**Equus caballus Tyrosine 3-monooxygenase/tryptophan 5-monooxygenase activation protein gamma (YWHAG)**

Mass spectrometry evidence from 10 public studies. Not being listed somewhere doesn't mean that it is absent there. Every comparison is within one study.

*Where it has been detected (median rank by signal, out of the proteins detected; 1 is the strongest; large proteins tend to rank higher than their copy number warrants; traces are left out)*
* superficial digital flexor tendon — #300 of 4600 (1 study)
* common digital extensor tendon — #300 of 3800 (1 study)
* deep digital flexor tendon — #310 of 3900 (1 study)
* right ventricle — #410 of 4600 (1 study)
* left atrium — #370 of 3100 (3 studies, 340 to 650)
* left ventricle — #450 of 3600 (2 studies, 410 to 490)
* myofibroblasts — #440 of 3200 (1 study)
* right atrium — #540 of 3900 (2 studies, 520 to 570)
* endometrium — #410 of 2000 (1 study)
* articular cartilage — #610 of 3000 (1 study)
* dental pulp — #340 of 880 (1 study)
* yolk sac fluid — #360 of 660 (1 study)
* synovial fluid — #450 of 670 (1 study)

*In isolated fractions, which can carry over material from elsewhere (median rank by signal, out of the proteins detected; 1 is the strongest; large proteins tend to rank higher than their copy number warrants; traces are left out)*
* myofibroblasts, culture medium — #130 of 610 (1 study)
* co-culture, culture medium — #180 of 600 (1 study)